## Homo sapiens ICAM1, Intercellular adhesion molecule 1 (entries 1 to 229 of 916)

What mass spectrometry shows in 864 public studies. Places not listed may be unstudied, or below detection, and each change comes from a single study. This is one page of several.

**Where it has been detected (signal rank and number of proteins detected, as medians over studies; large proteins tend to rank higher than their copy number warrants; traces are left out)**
- H226 cells  rank 130 of 3100 (1 study)
- bronchoalveolar lavage fluid  rank 100 of 1800 (5 studies, 95 to 690)
- mature monocyte-derived dendritic cells (Homo sapiens with human herpesvirus 1)  rank 190 of 3800 (1 study)
- cholangiocytes  rank 280 of 7500 (1 study)
- mature monocyte-derived dendritic cells  rank 220 of 3800 (1 study)
- mature monocyte-derived dendritic cells (Homo sapiens with human herpesvirus 2)  rank 220 of 3800 (1 study)
- DKFZ-BT66 cells  rank 280 of 5700 (1 study)
- monocyte-derived mature dendritic cells  rank 240 of 3900 (1 study)
- monocyte-derived mature dendritic cells (Homo sapiens with Human alphaherpesvirus 1)  rank 240 of 3900 (1 study)
- WM239A cells  rank 330 of 7200 (1 study)
- monocyte-derived mature dendritic cells (Homo sapiens with Human alphaherpesvirus 2)  rank 240 of 3900 (1 study)
- bronchoalveolar lavage fluid (Homo sapiens with Severe acute respiratory syndrome coronavirus 2)  rank 110 of 720 (1 study)
- ABC-1 cells  rank 260 of 3300 (1 study)
- macrophages  rank 280 of 3600 (2 studies, 200 to 360)
- HLE-B3 cells  rank 340 of 4600 (1 study)
- UPMM2 cells  rank 280 of 3000 (1 study)
- cartilage chondrocytes  rank 310 of 3100 (1 study)
- tumor-associated macrophages  rank 380 of 4700 (2 studies, 340 to 420)
- blood outgrowth endothelial cells  rank 510 of 8300 (1 study)
- Huh7 cells (Homo sapiens with MERS coronavirus)  rank 470 of 6900 (1 study)
- RPMI-8226 cells  rank 410 of 4900 (3 studies, 350 to 760)
- germinal vesicle oocytes  rank 460 of 6000 (1 study)
- astrocytes (Homo sapiens with Severe acute respiratory syndrome coronavirus 2)  rank 460 of 5600 (1 study)
- oocytes  rank 270 of 1900 (1 study)
- DU145 cells  rank 490 of 6200 (2 studies, 480 to 510)
- H441 cells  rank 550 of 7600 (3 studies, 380 to 900)
- spleen  rank 360 of 3200 (1 study)
- Huh7 cells (Homo sapiens with SARS coronavirus)  rank 530 of 6500 (1 study)
- metastatic tumor  rank 300 of 2100 (1 study)
- KYSE-270 cells  rank 630 of 8300 (1 study)
- CaOV3 cells  rank 500 of 5000 (1 study)
- SK-MEL-28 cells  rank 600 of 7000 (2 studies, 530 to 670)
- epithelium overlying fibroblastic foci  rank 360 of 2500 (1 study)
- NCI-H23 cells  rank 540 of 5400 (2 studies, 250 to 820)
- HUVEC-CS cells  rank 560 of 5900 (1 study)
- astrocytes (Homo sapiens with Human immunodeficiency virus 1 with Severe acute respiratory syndrome coronavirus 2)  rank 550 of 5600 (1 study)
- JHOC-5 cells  rank 620 of 6900 (2 studies, 380 to 850)
- Panc-1 cells  rank 560 of 5300 (9 studies, middle half 420 to 900)
- iPSC-derived myoblasts  rank 600 of 5700 (1 study)
- hepatic stellate cells  rank 650 of 6400 (1 study)
- HFFF2 cells (Homo sapiens with Human betaherpesvirus 5)  rank 680 of 6800 (1 study)
- amniotic fluid cells  rank 360 of 1800 (3 studies, 190 to 680)
- THP-1 cells (Homo sapiens with Mycobacterium marinum)  rank 470 of 3100 (1 study)
- OECM-1 cells  rank 700 of 6700 (1 study)
- A-498 cells  rank 630 of 5300 (2 studies, 500 to 760)
- 2-cell embryo  rank 670 of 6100 (1 study)
- C3A cells  rank 510 of 3400 (1 study)
- VL-17A cells  rank 680 of 6100 (1 study)
- iris  rank 460 of 2800 (1 study)
- RMG-1 cells  rank 440 of 2500 (1 study)
- MDA-MB-435 cells  rank 410 of 2000 (1 study)
- Ewing sarcoma cells  rank 780 of 7300 (1 study)
- UPMM3 cells  rank 530 of 3200 (1 study)
- glomerulus  rank 410 of 1800 (5 studies, 220 to 450)
- HepAD38 cells  rank 650 of 4400 (1 study)
- Huh7 cells  rank 800 of 6500 (12 studies, middle half 370 to 1100)
- Calu-3 cells  rank 850 of 7400 (2 studies, 570 to 1100)
- iPSC-derived macrophages  rank 670 of 4500 (4 studies, 55 to 1500)
- iPSC-derived endothelial cells  rank 830 of 6700 (1 study)
- LP-1 cells  rank 910 of 8100 (1 study)
- bile duct  rank 720 of 4600 (1 study)
- lung adenocarcinoma cells  rank 790 of 5600 (3 studies, 730 to 1900)
- SD-1 cells  rank 800 of 5700 (1 study)
- Hep3B2.1-7 cells  rank 870 of 6600 (1 study)
- HFF-1 cells (Homo sapiens with Human betaherpesvirus 5)  rank 770 of 5100 (1 study)
- 3D intestinal model  rank 350 of 1100 (1 study)
- lung alveoli  rank 450 of 1700 (1 study)
- HUVEC  rank 860 of 6300 (6 studies, 260 to 3200)
- lung tumor  rank 760 of 4700 (5 studies, 710 to 1400)
- mesenchymal stem cells  rank 640 of 3300 (3 studies, 580 to 1400)
- glomeruli  rank 460 of 1600 (3 studies, 280 to 700)
- lung  rank 640 of 3100 (11 studies, middle half 480 to 880)
- liver endothelial cells  rank 1100 of 8400 (1 study)
- T2 cells  rank 810 of 4700 (1 study)
- DAOY cells  rank 910 of 5900 (2 studies, 300 to 1500)
- HMy2.C1R cells  rank 1100 of 7700 (1 study)
- endothelial colony forming cells  rank 1100 of 8300 (1 study)
- myospheres  rank 600 of 2500 (1 study)
- LPS141 cells  rank 1000 of 6600 (1 study)
- urine  rank 510 of 1700 (8 studies, middle half 440 to 640)
- monocyte-derived macrophages  rank 810 of 4300 (9 studies, middle half 530 to 920)
- low-grade serous ovarian cancer cells  rank 720 of 3400 (1 study)
- 92-1 cells  rank 680 of 2900 (1 study)
- A1847 cells  rank 830 of 4400 (1 study)
- HepG2 cells  rank 990 of 6200 (19 studies, middle half 450 to 1300)
- NB4 cells  rank 890 of 4900 (2 studies, 200 to 1600)
- blood plasma  rank 310 of 590 (13 studies, middle half 290 to 340)
- fibroblasts (Homo sapiens with Human betaherpesvirus 5)  rank 1100 of 6900 (1 study)
- blastocyst  rank 970 of 5800 (1 study)
- tonsil  rank 900 of 5000 (1 study)
- epiretinal membrane  rank 430 of 1200 (1 study)
- cultured cancer cells  rank 1200 of 8300 (1 study)
- WI-38 cells  rank 650 of 2500 (1 study)
- HFE145 cells  rank 630 of 2400 (1 study)
- SNU-423 cells  rank 1100 of 6600 (1 study)
- alveoli  rank 500 of 1400 (1 study)
- OVCAR-8 cells  rank 1000 of 6000 (3 studies, 980 to 1100)
- H1944 cells  rank 680 of 2700 (1 study)
- blood serum  rank 290 of 480 (3 studies, 230 to 400)
- Kasumi-1 cells  rank 910 of 4500 (1 study)
- AMO-1 cells  rank 860 of 3900 (2 studies, 540 to 1200)
- astrocytes  rank 860 of 4000 (2 studies, 460 to 1300)
- IMR-90 cells  rank 1200 of 7500 (1 study)
- primary hepatocytes  rank 970 of 4900 (3 studies, 970 to 1000)
- gingival epithelial cells  rank 470 of 1100 (1 study)
- metastatic pancreatic ductal adenocarcinoma tumor  rank 1200 of 7000 (1 study)
- melanoma tumor  rank 740 of 2700 (1 study)
- MDA-MB-468 cells  rank 1100 of 5600 (5 studies, 890 to 3100)
- DKFZ-BT40 cells  rank 1100 of 5600 (1 study)
- Calu-3 cells (Homo sapiens with Severe acute respiratory syndrome coronavirus 2)  rank 1200 of 7400 (3 studies, 580 to 2900)
- placenta barrier model  rank 1200 of 7000 (1 study)
- Caki-1 cells  rank 770 of 2800 (2 studies, 290 to 1200)
- THP-1 cells  rank 940 of 4200 (6 studies, 640 to 4400)
- HFFF2 cells  rank 1200 of 6700 (1 study)
- NCI-H929 cells  rank 1400 of 8500 (1 study)
- cardiac endothelial cells  rank 1400 of 8400 (1 study)
- bronchial epithelial cells (Homo sapiens with Severe acute respiratory syndrome coronavirus 2)  rank 1100 of 5400 (1 study)
- podocytes  rank 780 of 2700 (2 studies, 600 to 960)
- UMRC-2 cells  rank 750 of 2400 (1 study)
- CD8+ T cells  rank 830 of 2900 (1 study)
- 451Lu cells  rank 980 of 4000 (1 study)
- dermal microvascular endothelial cells  rank 1300 of 6700 (2 studies, 200 to 2400)
- HK-2 cells (Homo sapiens with Severe acute respiratory syndrome coronavirus 2)  rank 1000 of 4300 (1 study)
- circulating osteoprogenitor cells  rank 860 of 2900 (1 study)
- NCI-H838 cells  rank 900 of 3100 (1 study)
- pleura  rank 1200 of 5500 (1 study)
- inner limiting membrane  rank 420 of 670 (1 study)
- fibroblasts (Homo sapiens with human cytomegalovirus)  rank 1300 of 6600 (1 study)
- EGI-1 cells  rank 1200 of 5800 (1 study)
- PL45 cells  rank 820 of 2500 (1 study)
- endothelial cells  rank 1100 of 4300 (1 study)
- adipose tissue mast cells  rank 900 of 3000 (1 study)
- SeAx cells  rank 980 of 3500 (1 study)
- olfactory neuroepithelial cells  rank 900 of 2900 (1 study)
- MCF7-TR cells  rank 940 of 3100 (1 study)
- fibroblasts (Homo sapiens with Murine respirovirus)  rank 1400 of 7300 (1 study)
- thyroid gland  rank 1100 of 4100 (2 studies)
- SW1710 cells  rank 850 of 2500 (1 study)
- iPSC-derived microglia  rank 1200 of 4800 (4 studies, 230 to 2100)
- dermal lymphatic endothelial cells  rank 1200 of 4600 (1 study)
- PNT1A cells  rank 1300 of 5300 (1 study)
- placental villi  rank 1000 of 3200 (1 study)
- placental villi (Homo sapiens with Zika virus)  rank 1000 of 3200 (1 study)
- liver metastasis  rank 1500 of 7000 (1 study)
- LN-229 cells  rank 960 of 2900 (1 study)
- lung microvascular endothelial cells  rank 1200 of 4600 (1 study)
- THP-1 macrophages  rank 1100 of 4000 (10 studies, middle half 850 to 1600)
- fibroblasts  rank 1500 of 7300 (3 studies, 1400 to 2800)
- BxPC-3 cells  rank 880 of 2400 (1 study)
- Huh7 cells (Homo sapiens with Severe acute respiratory syndrome coronavirus 2)  rank 1400 of 5900 (2 studies, 810 to 2000)
- RC-K8 cells  rank 1600 of 7800 (1 study)
- gingival crevicular fluid (Homo sapiens with microbial community)  rank 910 of 2500 (1 study)
- 786-O cells  rank 800 of 1900 (2 studies, 780 to 820)
- SK-N-SH cells (Homo sapiens with Severe acute respiratory syndrome coronavirus 2)  rank 1200 of 4600 (1 study)
- SK-MEL-2 cells  rank 1500 of 6600 (1 study)
- lymphoblastoid cells  rank 1100 of 3600 (2 studies, 830 to 1400)
- HCT-15 cells  rank 1400 of 5900 (2 studies, 1200 to 1700)
- MDA-MB-231 cells  rank 1300 of 4700 (29 studies, middle half 960 to 1900)
- hCMEC/D3 cells  rank 1400 of 5500 (2 studies, 960 to 1800)
- tumor  rank 1500 of 6200 (1 study)
- umbilical vein endothelial cells  rank 1400 of 5600 (4 studies, 490 to 2500)
- Huh-7 Lunet cells  rank 990 of 2700 (1 study)
- coronary artery endothelial cells  rank 1200 of 3900 (2 studies, 1100 to 1300)
- JeKo-1 cells  rank 1400 of 5500 (1 study)
- HGEK-16 gingival keratinocytes (Homo sapiens with Aggregatibacter aphrophilus)  rank 1100 of 3300 (1 study)
- 3D bone model  rank 1100 of 3300 (1 study)
- SW480 cells  rank 1700 of 7400 (6 studies, 530 to 3600)
- low-grade serous ovarian carcinoma cell lines  rank 1400 of 5500 (1 study)
- surgical drain fluid  rank 800 of 1700 (1 study)
- JJN-3 cells  rank 1800 of 8400 (1 study)
- mammary xenograft tumor (Homo sapiens with Mus musculus)  rank 1800 of 8300 (1 study)
- microglia  rank 1700 of 7200 (1 study)
- skeletal muscle myotubes  rank 1100 of 3400 (2 studies, 700 to 1600)
- thoracic aorta  rank 1600 of 6800 (1 study)
- proximal tubular epithelial cells  rank 1600 of 6400 (1 study)
- HCCLM3 cells  rank 1500 of 5800 (1 study)
- HGEK-16 gingival keratinocytes (Homo sapiens with Aggregatibacter actinomycetemcomitans)  rank 1100 of 3300 (1 study)
- SF188 cells  rank 1000 of 2800 (1 study)
- coronary artery smooth muscle cells  rank 1200 of 3600 (2 studies, 1100 to 1300)
- HCC827 cells  rank 1300 of 4500 (2 studies, 560 to 2100)
- aortic valve  rank 1200 of 3800 (1 study)
- glioblastoma cells  rank 1100 of 3200 (5 studies, 330 to 1500)
- pancreatic tumor stroma  rank 880 of 1900 (1 study)
- bone marrow plasma cells  rank 1400 of 4900 (2 studies, 1300 to 1600)
- skin mast cells  rank 1100 of 2900 (1 study)
- subcutaneous adipose tissue  rank 1300 of 3900 (2 studies, 1200 to 1400)
- iPSC-derived cardioids  rank 1400 of 4600 (1 study)
- breast  rank 1700 of 6600 (2 studies, 1400 to 2000)
- renal proximal tubular epithelial cells (Homo sapiens with BK polyomavirus)  rank 1800 of 7500 (1 study)
- alveolar type 2 epithelial cells  rank 1100 of 2600 (1 study)
- kidney cortex  rank 1400 of 4600 (2 studies, 1300 to 1600)
- oral squamous cell carcinoma tissue  rank 860 of 1700 (1 study)
- kidney  rank 1200 of 3200 (7 studies, 800 to 2300)
- CuFi-5 cells  rank 1300 of 3700 (1 study)
- SK-HEP-1 cells  rank 1300 of 3600 (1 study)
- 3D intestinal model (Homo sapiens with Entamoeba histolytica)  rank 740 of 1200 (1 study)
- olfactory bulb  rank 1200 of 3300 (1 study)
- HFF-1 cells  rank 1600 of 5400 (3 studies, 1400 to 3900)
- ECRF24 cells  rank 1200 of 3300 (1 study)
- internal thoracic artery endothelial cells  rank 1200 of 3000 (1 study)
- JSQ-3 cells  rank 1200 of 3300 (1 study)
- renal proximal tubular epithelial cells  rank 1900 of 7500 (1 study)
- temporal artery  rank 1400 of 4200 (1 study)
- liver spheroids  rank 1700 of 5900 (1 study)
- BJ fibroblasts  rank 1100 of 2500 (1 study)
- liver sinusoidal endothelial cells  rank 1800 of 6800 (1 study)
- thyroid  rank 960 of 1900 (1 study)
- H1299 cells  rank 1900 of 7300 (3 studies, 1200 to 4600)
- lymphoma cell lines  rank 2100 of 9100 (1 study)
- dermal fibroblasts  rank 1500 of 4900 (8 studies, middle half 1100 to 2100)
- ovarian carcinoma  rank 1500 of 4400 (1 study)
- CHME3 cells  rank 1400 of 3800 (1 study)
- Hs 578T cells  rank 1700 of 5800 (1 study)
- mature scar  rank 840 of 1400 (1 study)
- Ramos cells  rank 1700 of 5500 (4 studies, 1300 to 1900)
- HFFF-TERT fibroblasts (Homo sapiens with Vaccinia virus)  rank 1900 of 6900 (2 studies, 1400 to 2300)
- retinal pigment epithelium  rank 1900 of 7100 (1 study)
- bone marrow mesenchymal stem cells  rank 950 of 1700 (1 study)
- TT cells  rank 2000 of 8100 (1 study)
- pancreatic tumor  rank 1600 of 5100 (4 studies, 1300 to 1900)
- bronchial epithelial cells (Homo sapiens with Severe acute respiratory syndrome-related coronavirus)  rank 1700 of 5400 (1 study)
- carotid atherosclerotic plaque  rank 1500 of 4400 (1 study)
- Huh7 cells (Homo sapiens with Dengue virus)  rank 980 of 1800 (1 study)
- skin-derived mast cells  rank 1500 of 4100 (1 study)
- head and neck squamous cell carcinoma tumor  rank 2200 of 9200 (1 study)
- HFFF-TERT fibroblasts  rank 1900 of 6900 (2 studies, 1500 to 2400)
- RCC4 cells  rank 1900 of 6300 (1 study)
- monocyte-derived dendritic cells  rank 1100 of 2100 (1 study)
- A375 cells  rank 1800 of 6000 (11 studies, middle half 1000 to 2700)